== prps1b (Ribose-phosphate pyrophosphokinase 1) in Danio rerio ==

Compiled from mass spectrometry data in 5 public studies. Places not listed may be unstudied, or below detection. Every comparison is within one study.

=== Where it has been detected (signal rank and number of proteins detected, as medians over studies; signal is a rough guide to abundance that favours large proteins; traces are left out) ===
embryo: rank 790 of 3800 (1 study)
liver: rank 1500 of 5200 (1 study)
eye: rank 1600 of 2700 (1 study)
PAC2 cells: rank 3500 of 6400 (1 study)
larval trunk: rank 3700 of 5700 (1 study)